== MRPL22, Large ribosomal subunit protein uL22m, Homo sapiens (entries 1 to 215 of 647) ==

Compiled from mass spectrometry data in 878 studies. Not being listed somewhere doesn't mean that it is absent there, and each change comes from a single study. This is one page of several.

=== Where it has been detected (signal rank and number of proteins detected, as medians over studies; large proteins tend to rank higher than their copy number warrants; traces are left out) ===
- head and neck squamous cell carcinoma tumor | #260 of 9200 (1 study)
- 2-cell embryo | #420 of 6100 (1 study)
- germinal vesicle oocytes | #440 of 6000 (1 study)
- blastocyst | #650 of 5800 (1 study)
- Flp-In T-REx 293 cells | #880 of 8300 (1 study)
- telencephalic organoids | #780 of 5900 (1 study)
- kidney organoids | #700 of 4200 (1 study)
- PSN1 cells | #1100 of 8900 (1 study)
- HEK293A cells | #770 of 4400 (1 study)
- oocytes | #520 of 1900 (1 study)
- NCI-H660 cells | #1200 of 9500 (1 study)
- OV231 cells | #1000 of 7200 (1 study)
- EA.hy926 cells | #1100 of 7900 (2 studies, 940 to 1300)
- induced hepatocytes | #960 of 5900 (1 study)
- PEO1 cells | #1000 of 6300 (1 study)
- MFM223 and MDA-MB-231 cells | #1100 of 6900 (1 study)
- HT-29 cells | #1200 of 8300 (4 studies, 520 to 3000)
- MD55A3 cells | #1200 of 7700 (1 study)
- pancreatic cancer cells | #1100 of 5900 (2 studies, 420 to 1800)
- KM12 cells | #1200 of 6700 (1 study)
- Merkel cell carcinoma xenograft tumor (Homo sapiens with Mus musculus) | #1600 of 11000 (1 study)
- IMR-90 cells | #1300 of 7500 (1 study)
- LS174T cells | #1200 of 6000 (1 study)
- kidney tubules | #1100 of 5000 (1 study)
- neural progenitor cells | #1400 of 7300 (3 studies, 1200 to 2100)
- liver spheroids | #1300 of 5900 (1 study)
- lung endothelial cells | #1600 of 8500 (1 study)
- H441 cells | #1500 of 7700 (2 studies, 1100 to 1900)
- MCF10A cells | #1400 of 6300 (7 studies, 780 to 2400)
- brain endothelial cells | #1600 of 8500 (1 study)
- KM12C cells | #1400 of 6800 (1 study)
- LS180 cells | #1800 of 11000 (1 study)
- skin tumor | #1400 of 6500 (1 study)
- EGI-1 cells | #1400 of 5800 (1 study)
- rectal cancer | #1200 of 4000 (1 study)
- colorectal adenoma | #1300 of 5200 (2 studies, 890 to 1800)
- kidney endothelial cells | #1700 of 8500 (1 study)
- cardiac endothelial cells | #1700 of 8400 (1 study)
- A375R cells | #1400 of 5600 (1 study)
- OVCAR-3 cells | #1800 of 8700 (2 studies, 1500 to 2000)
- SW1463 cells | #1800 of 8600 (1 study)
- JHOC-5 cells | #1600 of 6900 (2 studies, 1500 to 1700)
- MEG-01 cells | #1600 of 7300 (2 studies, 1400 to 1900)
- prostate cancer cells | #1600 of 7100 (3 studies, 480 to 2700)
- adipose-derived stem cells | #1100 of 3100 (1 study)
- SK-MEL-2 cells | #1600 of 6600 (1 study)
- BLM cells | #1700 of 7700 (1 study)
- mobilized peripheral blood CD34+ cells | #1800 of 8300 (1 study)
- double-positive cells | #1500 of 5800 (1 study)
- CD4+ T cells | #1700 of 7700 (2 studies, 730 to 2700)
- HEK293 Flp-In cells | #1800 of 8400 (1 study)
- neurons | #1500 of 5800 (1 study)
- iPSC-derived endothelial cells | #1700 of 6700 (1 study)
- VL-17A cells | #1600 of 6100 (1 study)
- liver metastasis | #1700 of 7000 (1 study)
- colon goblet cells | #1700 of 6800 (1 study)
- liver endothelial cells | #1900 of 8400 (1 study)
- induced pluripotent stem cells | #1800 of 7700 (15 studies, middle half 1500 to 2400)
- proximal tubular epithelial cells | #1600 of 6400 (1 study)
- GP2d cells | #1700 of 6700 (1 study)
- NCI-H1975 cells | #1900 of 7900 (1 study)
- A2780 cells | #1800 of 7300 (3 studies, 1400 to 2400)
- QBI-293 cells | #1800 of 7000 (1 study)
- MOLM-13 cells | #1800 of 6600 (2 studies, 1700 to 1800)
- OVSAHO cells | #1500 of 5000 (1 study)
- colon organoids | #1900 of 7500 (1 study)
- kidney | #1500 of 4400 (2 studies, 1400 to 1500)
- SW620 cells | #1800 of 6800 (3 studies, 1700 to 1900)
- KM12SM cells | #1800 of 6700 (1 study)
- BE(2)-C cells | #1600 of 5400 (2 studies, 900 to 2300)
- cholangiocytes | #1900 of 7500 (1 study)
- glioblastoma stem cells | #1100 of 2500 (1 study)
- HepG2 cells | #1700 of 6000 (20 studies, middle half 1400 to 2300)
- leukemic stem/progenitor cells | #2000 of 7800 (1 study)
- RERF-LC-KJ cells | #1300 of 3300 (1 study)
- MV4-11 cells | #1800 of 6700 (5 studies, 1200 to 2300)
- blood outgrowth endothelial cells | #2000 of 8300 (1 study)
- Calu-3 cells | #1900 of 7400 (2 studies, 1900 to 2000)
- limbal epithelial stem cells | #1400 of 4100 (1 study)
- SK-MEL-147 cells | #2000 of 8000 (1 study)
- pluripotent stem cells | #1700 of 5600 (1 study)
- adipocytes | #1200 of 3000 (1 study)
- 143B cells | #1500 of 4500 (1 study)
- endothelial colony forming cells | #2100 of 8300 (1 study)
- UMRC-2 cells | #1100 of 2400 (1 study)
- AGS cells | #1600 of 5300 (3 studies, 1600 to 1700)
- RD cells | #2000 of 7700 (2 studies, 1900 to 2100)
- tumor pericytes | #1700 of 5600 (1 study)
- OV81.2 cells | #2000 of 7200 (1 study)
- epithelial cells | #1200 of 2900 (1 study)
- HUVEC | #1900 of 6500 (5 studies, 1400 to 3000)
- heart | #1500 of 4200 (3 studies, 1100 to 1500)
- T-REx-293 cells | #2000 of 7100 (2 studies, 1600 to 2300)
- gingival epithelial cells | #790 of 1100 (1 study)
- N/TERT-1 keratinocytes | #2000 of 6900 (1 study)
- MIA PaCa-2 cells | #1800 of 6100 (9 studies, middle half 1600 to 2600)
- HMC3 cells | #2200 of 8100 (2 studies, 2000 to 2300)
- SK-N-BE(2)-C cells | #1600 of 4700 (1 study)
- LNCaP cells | #1900 of 6000 (7 studies, 700 to 2600)
- T24 cells | #1800 of 5700 (3 studies, 1700 to 1900)
- SK-MEL-28 cells | #2500 of 11000 (1 study)
- GSC456 glioblastoma stem cells | #2000 of 7000 (1 study)
- MCF-7 cells | #2000 of 6500 (18 studies, middle half 1800 to 2800)
- CD4+ CAR-T cells | #1700 of 5100 (1 study)
- H460 cells | #2000 of 6500 (1 study)
- SK-N-BE(2) cells | #2000 of 6600 (2 studies, 1700 to 2300)
- iPSC-derived neurons | #2000 of 6800 (6 studies, 930 to 2700)
- aortic endothelial cells | #1900 of 6100 (2 studies, 1500 to 2400)
- C3A cells | #1500 of 3400 (1 study)
- SW480 cells | #2100 of 6900 (7 studies, 1100 to 2500)
- H1299 cells | #2100 of 7300 (3 studies, 1100 to 2100)
- pancreatic neuroendocrine neoplasm | #2100 of 7000 (1 study)
- HBEC3-KT cells | #1700 of 4600 (1 study)
- glioma stem cells | #2100 of 7000 (3 studies, 1800 to 2700)
- trophectoderm-like cells | #2300 of 8600 (1 study)
- lymphoma cell lines | #2400 of 9100 (1 study)
- CD8+ CAR-T cells | #2000 of 6400 (1 study)
- NB1 cells | #2300 of 8300 (2 studies, 1800 to 2700)
- lung adenocarcinoma cells | #2100 of 7100 (2 studies, 1400 to 2900)
- gingival fibroblasts (Homo sapiens with Human alphaherpesvirus 1) | #1800 of 5200 (1 study)
- induced neurons | #2200 of 7600 (3 studies, 1600 to 3300)
- HaCaT cells | #1900 of 5800 (5 studies, 1000 to 4400)
- Huh1 cells | #1900 of 5900 (2 studies, 1700 to 2100)
- neural stem cells | #2300 of 8400 (2 studies, 1800 to 2900)
- choroid plexus organoids | #2000 of 6300 (1 study)
- THP-1 cells | #2000 of 5900 (13 studies, middle half 1500 to 2500)
- bladder cancer cell lines | #1800 of 4900 (1 study)
- fibroblasts | #2100 of 6800 (5 studies, 1200 to 4700)
- low-grade serous ovarian carcinoma cell lines | #1900 of 5500 (1 study)
- Calu-3 cells (Homo sapiens with Severe acute respiratory syndrome coronavirus 2) | #2200 of 7400 (3 studies, 1900 to 2900)
- U-87 MG cells | #2300 of 7400 (3 studies, 860 to 3900)
- THP-1 macrophages | #2000 of 5500 (4 studies, 1800 to 3000)
- HEK293 cells | #2100 of 6700 (38 studies, middle half 1600 to 2800)
- Huh7 cells | #2300 of 7400 (9 studies, middle half 1800 to 2600)
- KURAMOCHI cells | #1900 of 5100 (1 study)
- brain microvascular endothelial cells | #1800 of 4900 (5 studies, 1600 to 2600)
- RPE1 cells | #1700 of 4200 (2 studies, 1600 to 1900)
- HT-1080 cells | #2200 of 6600 (4 studies, 2000 to 2700)
- HCT-15 cells | #2000 of 5900 (2 studies, 1200 to 2900)
- HEK293T cells | #2100 of 6300 (27 studies, middle half 1400 to 2800)
- iPSC-derived microglia | #2200 of 6700 (2 studies, 1400 to 3000)
- HMy2.C1R cells | #2300 of 7700 (1 study)
- hepatic progenitor cells | #1600 of 3400 (1 study)
- cultured cancer cells | #2400 of 8300 (1 study)
- bone marrow plasma cells | #1900 of 4900 (2 studies, 920 to 2800)
- differentiated neurons | #1500 of 3200 (1 study)
- cardiac microtissue | #1500 of 3300 (1 study)
- AML cells | #2100 of 5800 (4 studies, 1800 to 3300)
- A431 cells | #2400 of 7900 (3 studies, 2100 to 2700)
- mammary xenograft tumor (Homo sapiens with Mus musculus) | #2400 of 8100 (1 study)
- patient-derived tumoroids | #2200 of 6600 (1 study)
- thyroid gland | #1700 of 4100 (2 studies, 1600 to 1900)
- Hep3B2.1-7 cells | #2200 of 6600 (1 study)
- A549 cells (Homo sapiens with Influenza A virus) | #2300 of 7100 (4 studies, 1600 to 2700)
- kidney cortex | #2200 of 6200 (1 study)
- jejunal enterocytes | #2200 of 6200 (1 study)
- iPSC-derived midbrain dopaminergic neurons | #2300 of 6800 (2 studies, 1700 to 2900)
- gastric cancer cell lines | #2400 of 7500 (1 study)
- AC16 cells | #2200 of 6500 (2 studies, 1400 to 3000)
- aortic smooth muscle cells | #2000 of 5300 (1 study)
- MM.1S cells | #2200 of 6100 (6 studies, 1500 to 3900)
- LPS141 cells | #2300 of 6600 (1 study)
- QH cells | #1700 of 3500 (1 study)
- hepatocyte-like cells | #1600 of 3300 (1 study)
- UM-UC-3 cells | #2000 of 5200 (1 study)
- THP-1 cells (Homo sapiens with Semliki Forest virus) | #2000 of 4900 (1 study)
- ES-2 cells | #1900 of 4800 (1 study)
- Huh7 cells (Homo sapiens with Severe acute respiratory syndrome coronavirus 2) | #2100 of 5900 (2 studies, 1800 to 2500)
- Ramos cells | #2300 of 6600 (3 studies, 1800 to 3800)
- colon | #1900 of 4400 (4 studies, 1700 to 2900)
- transplanted colon organoids | #1900 of 4700 (1 study)
- colon cancer cells | #2200 of 6100 (1 study)
- SNU-423 cells | #2300 of 6600 (1 study)
- skeletal muscle | #1800 of 4200 (3 studies, 1700 to 2300)
- RH36 cells | #1800 of 4300 (1 study)
- cervical squamous cell carcinoma cells | #2200 of 6300 (1 study)
- glioblastoma cells | #2400 of 7200 (3 studies, 1900 to 3200)
- HSC-6 cells | #1600 of 3200 (1 study)
- VCaP cells | #2300 of 6300 (2 studies, 2200 to 2300)
- iPSC-derived astrocytes | #2400 of 6800 (4 studies, 1000 to 3400)
- HL-60 cells | #2100 of 5400 (5 studies, 870 to 2900)
- myospheres | #1400 of 2500 (1 study)
- HCT116 cells | #2200 of 6000 (23 studies, middle half 1700 to 3000)
- SaOS-2 cells | #2100 of 5400 (2 studies, 1400 to 2800)
- LX-2 cells | #2400 of 7300 (2 studies, 1800 to 3100)
- 293T cells (Homo sapiens with Severe acute respiratory syndrome coronavirus 2) | #2500 of 7600 (1 study)
- NCI-H2030 cells | #2100 of 5600 (2 studies, 1600 to 2700)
- iPSC-derived dopaminergic neurons | #2700 of 8800 (1 study)
- breast tumor | #2000 of 4600 (5 studies, 1400 to 2800)
- T cells | #2000 of 4800 (4 studies, 1600 to 2300)
- DLD-1 cells | #2400 of 6600 (5 studies, 1400 to 3900)
- K562 cells | #2300 of 6100 (21 studies, middle half 1800 to 2700)
- SH-SY5Y cells | #2500 of 7500 (12 studies, middle half 2200 to 3400)
- U251 cells | #2300 of 6500 (2 studies, 1100 to 3600)
- iPSC-derived cardiomyocytes | #2000 of 4600 (6 studies, 1300 to 3700)
- 293T cells | #2100 of 5400 (2 studies, 1900 to 2400)
- HFF-1 cells | #2200 of 5400 (3 studies, 2000 to 2900)
- iPSC-derived cardiomyocyte differentiation culture | #1900 of 4400 (1 study)
- IGROV1 cells | #2100 of 5200 (1 study)
- U2OS cells | #2300 of 6000 (14 studies, middle half 2000 to 2900)
- OMM2.3 cells | #1700 of 3300 (1 study)
- prostate cancer organoids | #2500 of 7100 (1 study)
- glioblastoma primary cells | #1700 of 3200 (1 study)
- iPSC-derived cardioids | #2000 of 4600 (1 study)
- ABC-1 cells | #1700 of 3300 (1 study)
- prostate tumor orthograft (Homo sapiens with Mus musculus) | #1600 of 3000 (1 study)
- medulloblastoma | #2700 of 8200 (1 study)
- differentiated neural progenitor cells | #2300 of 5900 (1 study)
- NUGC-4 cells | #1400 of 2300 (1 study)
- HEL cells | #2200 of 5500 (1 study)
- NIH:OVCAR-3 cells | #2100 of 4900 (1 study)
- CaOV3 cells | #2100 of 5000 (1 study)
- OKF6/TERT1 cells | #1900 of 4100 (1 study)
- medulloblastoma tumor | #2700 of 8300 (1 study)
- intestinal organoid monolayers (Homo sapiens with microbial community) | #2400 of 6300 (1 study)